# Biotin carboxylase (accC-2) in Glycine max

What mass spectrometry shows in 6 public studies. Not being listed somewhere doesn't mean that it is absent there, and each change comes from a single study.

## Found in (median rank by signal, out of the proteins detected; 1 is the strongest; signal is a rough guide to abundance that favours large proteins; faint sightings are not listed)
* root — rank 320 of 5500 (1 study)
* radicle — rank 410 of 3100 (1 study)
* leaf — rank 410 of 1800 (3 studies, 320 to 410)
* leaf (Glycine max with Tetranychus urticae) — rank 410 of 840 (1 study)
* miso (microbial community with Glycine max) — rank 720 of 1200 (1 study)
* tofu — rank 840 of 1300 (1 study)

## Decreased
* leaves of soybean plants (Glycine max) | Tetranychus urticae infestation (21 days) vs not infested | 2.6× (n=3)